Title: Nucleolar protein 56 (NOP56) in Homo sapiens (entries 1 to 278 of 1115)

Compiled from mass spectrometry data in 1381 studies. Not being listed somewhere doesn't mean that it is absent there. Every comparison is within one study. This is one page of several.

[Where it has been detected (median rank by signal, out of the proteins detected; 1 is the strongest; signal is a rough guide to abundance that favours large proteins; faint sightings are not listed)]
- D283 Med cells — #120 of 9600 (1 study)
- Flp-In T-REx 293 cells — #150 of 8300 (1 study)
- KYSE-270 cells — #160 of 8300 (1 study)
- JJN-3 cells — #170 of 8400 (1 study)
- CHP-212 cells — #91 of 1900 (1 study)
- naive T cells — #160 of 5400 (1 study)
- iPSC-derived cardiac cells — #180 of 6800 (1 study)
- OMM2.3 cells — #120 of 3300 (1 study)
- urothelial tumoroids — #140 of 3800 (1 study)
- NCI-H929 cells — #200 of 8500 (1 study)
- SNU-423 cells — #190 of 6600 (1 study)
- SU.86.86 cells — #210 of 7900 (1 study)
- Hep3B2.1-7 cells — #200 of 6600 (1 study)
- peripheral blood AML blasts — #180 of 5500 (1 study)
- peripheral blood leukemia cells — #180 of 5600 (3 studies, 170 to 260)
- CD34+ hematopoietic stem/progenitor cells — #210 of 7000 (1 study)
- urothelial cells (Homo sapiens with BK polyomavirus) — #220 of 7500 (1 study)
- 293T cells (Homo sapiens with Severe acute respiratory syndrome coronavirus 2) — #220 of 7600 (1 study)
- TEX cells — #210 of 6800 (1 study)
- cancer cell lines — #210 of 6900 (2 studies, 130 to 290)
- urothelial cells — #220 of 7500 (1 study)
- KMS-34 cells — #180 of 4700 (1 study)
- N/TERT-1 keratinocytes — #210 of 6900 (1 study)
- fibroblasts (Homo sapiens with Human betaherpesvirus 5) — #220 of 6900 (1 study)
- Huh7 cells (Homo sapiens with MERS coronavirus) — #220 of 6900 (1 study)
- KBM-7 cells — #240 of 7500 (1 study)
- peripheral blood leukocytes — #180 of 4100 (1 study)
- dental pulp stem cells — #190 of 4400 (1 study)
- RD cells (Homo sapiens with Enterovirus A71) — #150 of 2600 (1 study)
- CD4+CCR6+ T cells — #210 of 5000 (1 study)
- cultured cancer cells — #270 of 8300 (1 study)
- NALM-6 cells — #270 of 8100 (1 study)
- CHME3 cells — #190 of 3800 (1 study)
- 451Lu cells — #190 of 4000 (1 study)
- JeKo-1 cells — #230 of 5500 (1 study)
- acute myeloid leukemia cells — #200 of 4300 (1 study)
- 293T cells — #220 of 5400 (2 studies, 200 to 240)
- MCF7 and T47D cells — #270 of 7400 (1 study)
- A549 cells (Homo sapiens with Human adenovirus C serotype 5) — #240 of 5600 (1 study)
- prostate tumor orthograft (Homo sapiens with Mus musculus) — #180 of 3000 (1 study)
- LS180 cells — #360 of 11000 (1 study)
- bone marrow plasma cells — #240 of 4900 (2 studies, 230 to 250)
- MEL202 R625G-DEG cells — #310 of 7900 (1 study)
- PSN1 cells — #330 of 8900 (1 study)
- Hs 578T cells — #260 of 5600 (2 studies, 160 to 370)
- memory T cells — #260 of 5500 (1 study)
- CD3+ T cells — #200 of 3100 (1 study)
- T2 cells — #250 of 4700 (1 study)
- MDA-MB-435 cells — #170 of 2000 (1 study)
- SNU-C5 cells (Homo sapiens with Escherichia coli) — #360 of 9100 (1 study)
- CD4+ T cells — #200 of 2700 (5 studies, 120 to 570)
- conventional CD4+ T cells — #210 of 3000 (1 study)
- SK-N-BE(2) cells (Homo sapiens with Human alphaherpesvirus 3) — #290 of 5600 (1 study)
- PLB-985 cells — #300 of 5900 (1 study)
- skin tumor — #310 of 6500 (1 study)
- SW480 and SW620 cells — #240 of 3700 (1 study)
- KM12 cells — #290 of 5500 (2 studies, 190 to 390)
- Patu-T cells — #210 of 2800 (1 study)
- induced regulatory T cells — #230 of 3500 (1 study)
- urothelial tumor cells — #240 of 3700 (1 study)
- proximal tubular epithelial cells — #320 of 6400 (1 study)
- SF188 cells — #210 of 2800 (1 study)
- regulatory T cells — #230 of 3100 (1 study)
- Huh7 cells (Homo sapiens with Severe acute respiratory syndrome coronavirus 2) — #310 of 5900 (2 studies, 190 to 430)
- HEL92.1.7 cells — #310 of 5800 (1 study)
- Kasumi-1 cells — #280 of 4500 (3 studies, 240 to 1300)
- COR-L24 cells — #380 of 8500 (1 study)
- 1321N1 cells — #440 of 11000 (1 study)
- gastric cancer cell lines — #360 of 7500 (1 study)
- SK-MEL-28 cells — #360 of 7000 (2 studies, 280 to 440)
- embryonic stem cells — #360 of 7100 (6 studies, 180 to 570)
- Ewing sarcoma xenograft tumors (Homo sapiens with Mus musculus) — #320 of 5600 (1 study)
- HepAD38 cells — #290 of 4400 (1 study)
- SIG-M5 cells — #340 of 5800 (1 study)
- myospheres — #220 of 2500 (1 study)
- SNU-C5 cells — #390 of 8000 (1 study)
- cervical squamous cell carcinoma cells — #350 of 6300 (1 study)
- TT cells — #400 of 8100 (1 study)
- OCI-AML2 cells — #320 of 5200 (2 studies, 220 to 420)
- CD34+ bone marrow cells — #290 of 4100 (1 study)
- RCC4 cells — #360 of 6300 (1 study)
- KG-1 cells — #350 of 6000 (1 study)
- renal proximal tubular epithelial cells — #390 of 7500 (1 study)
- KG-1a cells — #350 of 6000 (1 study)
- SD-1 cells — #350 of 5700 (1 study)
- trophectoderm-like cells — #430 of 8600 (1 study)
- medulloblastoma tumor — #430 of 8300 (1 study)
- C-28/I2 cells — #290 of 3800 (1 study)
- iPSC-derived retinal pigment epithelium — #410 of 7600 (1 study)
- RH36 cells — #310 of 4300 (1 study)
- RS4;11 cells — #360 of 5800 (1 study)
- renal proximal tubular epithelial cells (Homo sapiens with BK polyomavirus) — #420 of 7500 (1 study)
- naive B cells — #280 of 3300 (2 studies, 170 to 380)
- iPS cells — #280 of 3400 (5 studies, 240 to 780)
- intermediate monocytes — #310 of 4100 (1 study)
- craniopharyngioma — #290 of 3600 (1 study)
- ME-1 cells — #370 of 5800 (1 study)
- GAMG cells — #410 of 7000 (2 studies, 340 to 480)
- UT-7 cells — #380 of 5900 (1 study)
- 1BR3-hTERT cells — #430 of 7400 (1 study)
- HL-60 cells — #340 of 4600 (6 studies, 210 to 550)
- Merkel cell carcinoma xenograft tumor (Homo sapiens with Mus musculus) — #530 of 11000 (1 study)
- BT-20 cells — #460 of 8100 (1 study)
- cultured breast cell line — #430 of 6900 (1 study)
- AMO-1 cells — #320 of 3900 (2 studies, 230 to 410)
- RPMI-8226 cells — #360 of 4900 (3 studies, 220 to 810)
- LP-1 cells — #460 of 8100 (1 study)
- LNCaP-abl cells — #220 of 1900 (1 study)
- OV231 cells — #440 of 7200 (1 study)
- SK-MEL-147 cells — #470 of 8000 (1 study)
- OCI-AML5 cells — #410 of 5900 (1 study)
- iPSC-derived endothelial cells — #450 of 6700 (1 study)
- Calu-3 cells — #470 of 7400 (2 studies, 190 to 760)
- naive pluripotent stem cells — #360 of 4300 (1 study)
- QBI-293 cells — #460 of 7000 (1 study)
- EOL-1 cells — #420 of 5900 (1 study)
- astrocytes (Homo sapiens with Human immunodeficiency virus 1 with Severe acute respiratory syndrome coronavirus 2) — #410 of 5600 (1 study)
- NB4 cells — #390 of 4900 (2 studies, 380 to 400)
- tumor pericytes — #410 of 5600 (1 study)
- U1 cells (Homo sapiens with Human immunodeficiency virus 1) — #440 of 6400 (1 study)
- RKO cells — #400 of 5200 (9 studies, middle half 280 to 460)
- TIG-3 cells — #450 of 6700 (1 study)
- SK-MEL-2 cells — #450 of 6600 (1 study)
- Caco-2 cells — #410 of 5200 (5 studies, 260 to 1500)
- A1847 cells — #380 of 4400 (1 study)
- P12-ICHIKAWA cells — #330 of 3300 (1 study)
- iPSC-derived neural cells — #520 of 8300 (1 study)
- HMC3 cells — #510 of 8100 (2 studies, 510 to 520)
- SKOV3-IP1 cells — #460 of 6300 (1 study)
- lymphoblastoid cells — #350 of 3600 (2 studies, 140 to 550)
- SKM-1 cells — #450 of 6000 (1 study)
- SET-2 cells — #440 of 5900 (1 study)
- BPH1 cells — #230 of 1600 (1 study)
- ML-2 cells — #440 of 5800 (1 study)
- Burkitt lymphoma tumor — #410 of 4900 (1 study)
- SUIT-2.028 cells — #240 of 1700 (1 study)
- OPM-2 cells — #530 of 8100 (1 study)
- A673 cells — #450 of 5900 (2 studies, 350 to 550)
- MD55A3 cells — #510 of 7700 (1 study)
- hESC-derived organoids — #500 of 7200 (1 study)
- CCRF-CEM cells — #350 of 3600 (1 study)
- PEO1 cells — #470 of 6300 (1 study)
- HT-1080 cells — #420 of 5000 (5 studies, 370 to 980)
- midbrain organoids — #470 of 6300 (1 study)
- HPB-ALL cells — #340 of 3200 (1 study)
- Huh7 cells — #490 of 6900 (13 studies, middle half 390 to 890)
- T-REx-293 cells — #500 of 7100 (2 studies, 470 to 530)
- bone marrow leukemic blasts — #280 of 2200 (1 study)
- prostate cancer cells — #400 of 4500 (4 studies, 140 to 800)
- UPMD2 cells — #340 of 3200 (1 study)
- mobilized peripheral blood CD34+ cells — #550 of 8300 (1 study)
- pericytes — #490 of 6500 (1 study)
- HCT116 cells — #430 of 5100 (34 studies, middle half 340 to 560)
- GP2d cells — #480 of 6200 (1 study)
- CD8+ CAR-T cells — #490 of 6400 (1 study)
- Caco-2 cells (Homo sapiens with Severe acute respiratory syndrome coronavirus 2) — #440 of 5100 (4 studies, 270 to 520)
- iPSC-derived midbrain progenitor cells — #500 of 6700 (1 study)
- WaGa cells (Homo sapiens with Merkel cell polyomavirus) — #400 of 4200 (1 study)
- ACH-3P cells — #310 of 2600 (1 study)
- limbal epithelial stem cells — #400 of 4100 (1 study)
- RC-K8 cells — #550 of 7800 (1 study)
- ovarian tumor — #540 of 7300 (3 studies, 400 to 2000)
- stem cell-derived cerebral organoids — #470 of 5600 (1 study)
- thymus — #350 of 3100 (1 study)
- HAP1 cells — #530 of 7000 (12 studies, middle half 310 to 780)
- leukemic stem/progenitor cells — #560 of 7800 (1 study)
- NCI-H660 cells — #620 of 9500 (1 study)
- tumor — #500 of 6200 (1 study)
- iPSC-derived podocytes — #370 of 3400 (1 study)
- SCC13 cells — #420 of 4400 (1 study)
- lentoid bodies — #590 of 8700 (1 study)
- U937 cells — #470 of 5400 (6 studies, 360 to 1000)
- C1R cells — #300 of 2200 (1 study)
- HaCaT cells (Homo sapiens with Human alphaherpesvirus 1) — #490 of 5800 (1 study)
- NUGC cells — #300 of 2200 (1 study)
- PEER cells — #370 of 3400 (1 study)
- A549 cells (Homo sapiens with Influenza A virus) — #540 of 7100 (4 studies, 260 to 1200)
- astrocytes (Homo sapiens with Severe acute respiratory syndrome coronavirus 2) — #480 of 5600 (1 study)
- ERα-CALUX cells — #440 of 4700 (1 study)
- SeAx cells — #380 of 3500 (1 study)
- SUM159PT cells — #480 of 5600 (6 studies, 430 to 1000)
- MOLT-16 cells — #380 of 3400 (1 study)
- activated CD4+ T cells — #380 of 3400 (1 study)
- umbilical cord blood — #300 of 2200 (1 study)
- OCI-AML3 cells — #430 of 4300 (3 studies, 200 to 620)
- HUVEC-CS cells — #500 of 5900 (1 study)
- RMG-1 cells — #330 of 2500 (1 study)
- K029A cells — #540 of 6600 (1 study)
- cortical plate — #340 of 2600 (1 study)
- AML blasts — #500 of 5800 (2 studies, 230 to 780)
- MDA-MB-468 cells — #500 of 5600 (5 studies, 410 to 730)
- induced pluripotent stem cells — #560 of 7000 (20 studies, middle half 360 to 630)
- LNCaP AI cells — #550 of 6700 (1 study)
- 92-1 cells — #360 of 2900 (1 study)
- MDA-MB-231-LM2 cells — #500 of 5600 (1 study)
- low-grade serous ovarian carcinoma cell lines — #500 of 5500 (1 study)
- ventricular zone — #340 of 2600 (1 study)
- endothelial cells — #350 of 2700 (2 studies, 300 to 400)
- HMy2.C1R cells — #600 of 7700 (1 study)
- Calu-3 cells (Homo sapiens with Severe acute respiratory syndrome coronavirus 2) — #580 of 7400 (4 studies, 280 to 910)
- BLM cells — #600 of 7700 (1 study)
- THP-1 macrophages (Homo sapiens with Vaccinia virus) — #580 of 7200 (1 study)
- H460 cells — #480 of 4800 (2 studies, 460 to 490)
- THP-1 cells (Homo sapiens with Semliki Forest virus) — #490 of 4900 (1 study)
- HEK293T cells (Homo sapiens with Severe acute respiratory syndrome coronavirus 2) — #500 of 5200 (1 study)
- UM-UC-3 cells — #450 of 4100 (2 studies, 350 to 540)
- fibroblasts (Homo sapiens with human cytomegalovirus) — #560 of 6600 (1 study)
- MKL-1 cells (Homo sapiens with Merkel cell polyomavirus) — #440 of 3900 (1 study)
- SW480 cells — #560 of 6500 (9 studies, middle half 430 to 730)
- SW1990 cells — #590 of 7000 (1 study)
- MIA PaCa-2 cells — #500 of 5100 (13 studies, middle half 370 to 780)
- low-grade serous ovarian cancer cells — #410 of 3400 (1 study)
- Huh7 cells (Homo sapiens with SARS coronavirus) — #570 of 6500 (1 study)
- 22Rv1 cells — #510 of 5100 (9 studies, middle half 470 to 1100)
- LM2 cells — #620 of 7400 (1 study)
- HFFF2 cells (Homo sapiens with Human betaherpesvirus 5) — #590 of 6800 (1 study)
- breast cell lines — #350 of 2300 (1 study)
- iPSC-derived dopaminergic neurons — #680 of 8800 (1 study)
- LUHMES cells — #500 of 4700 (2 studies, 430 to 560)
- T-ALL cells — #500 of 4800 (2 studies, 320 to 680)
- diffuse intrinsic pontine glioma cells — #370 of 2600 (1 study)
- ovarian clear cell carcinoma cells — #570 of 6100 (1 study)
- MKN cells — #350 of 2200 (1 study)
- A549-hACE2 cells (Homo sapiens with Severe acute respiratory syndrome coronavirus 2) — #600 of 6700 (1 study)
- pancreatic stellate cells — #480 of 4200 (1 study)
- MM6 cells — #570 of 5900 (1 study)
- ovarian carcinoma — #490 of 4400 (1 study)
- fibroblasts — #560 of 5700 (6 studies, 350 to 1400)
- LNCaP cells — #520 of 5000 (8 studies, middle half 280 to 640)
- HUVEC — #590 of 6300 (6 studies, 230 to 1300)
- medulloblastoma — #650 of 7700 (2 studies, 410 to 890)
- C3A cells — #440 of 3400 (1 study)
- SH-SY5Y cells — #630 of 7100 (15 studies, middle half 470 to 830)
- PeTa cells — #450 of 3700 (1 study)
- A375 cells — #570 of 5800 (15 studies, middle half 480 to 760)
- MelJuSo cells — #530 of 5000 (2 studies, 320 to 750)
- KM12SM cells — #610 of 6700 (1 study)
- SUP-T1 cells — #390 of 2700 (2 studies, 360 to 420)
- chronic lymphocytic leukemia cells — #460 of 3800 (3 studies, 420 to 530)
- double-positive cells — #570 of 5800 (1 study)
- pancreatic cancer cells — #600 of 6300 (3 studies, 100 to 1000)
- A549-hACE2 cells — #620 of 6700 (1 study)
- A549 cells (Homo sapiens with Influenza B virus) — #550 of 5300 (1 study)
- RD cells — #660 of 7700 (2 studies, 340 to 990)
- retinal pigment epithelium — #640 of 7100 (1 study)
- enteroids — #600 of 6300 (1 study)
- pluripotent stem cells — #570 of 5600 (1 study)
- A375R cells — #570 of 5600 (1 study)
- neurons — #580 of 5800 (1 study)
- MEG-01 cells — #650 of 7300 (2 studies, 560 to 740)
- iPSC-derived neuronal cells — #670 of 7600 (1 study)
- HPNE cells — #540 of 4900 (1 study)
- SiHa cells (Homo sapiens with Human papillomavirus type 16) — #480 of 3900 (1 study)
- AML cells — #590 of 5800 (4 studies, 250 to 790)
- SK-N-BE(2)-C cells — #530 of 4700 (1 study)
- CHLA-266 cells — #410 of 2700 (1 study)
- spleen — #440 of 3200 (1 study)
- U2OS cells — #540 of 4800 (20 studies, middle half 410 to 1200)
- MM.1S cells — #590 of 5600 (8 studies, middle half 430 to 630)
- glioblastoma stem cells — #430 of 2900 (2 studies, 240 to 610)
- induced neurons — #600 of 5900 (5 studies, 300 to 1100)
- liver sinusoidal endothelial cells — #650 of 6800 (1 study)
- PC-3 and PC-3M cells — #400 of 2600 (1 study)
- bladder cancer cell lines — #550 of 4900 (1 study)
- OE33 cells — #540 of 4600 (2 studies, 390 to 680)
- PL-21 cells — #600 of 5700 (1 study)
- intestinal epithelial cell monolayers — #590 of 5500 (1 study)
- hepatic stellate cells — #640 of 6400 (1 study)
- NCI-H1975 cells — #590 of 5500 (2 studies, 570 to 610)
- H1688 cells — #370 of 2200 (1 study)
- HEK293T cells — #580 of 5300 (45 studies, middle half 370 to 830)
- iPSC-derived myoblasts — #610 of 5700 (1 study)
- dermal microvascular endothelial cells — #660 of 6700 (2 studies, 480 to 830)
- HSC-6 cells — #460 of 3200 (1 study)
- A549 cells — #640 of 6200 (29 studies, middle half 490 to 990)
- HBEC3-KT cells — #550 of 4600 (1 study)
- SW620 cells — #580 of 5000 (6 studies, 280 to 660)
- KCNR cells — #760 of 8700 (1 study)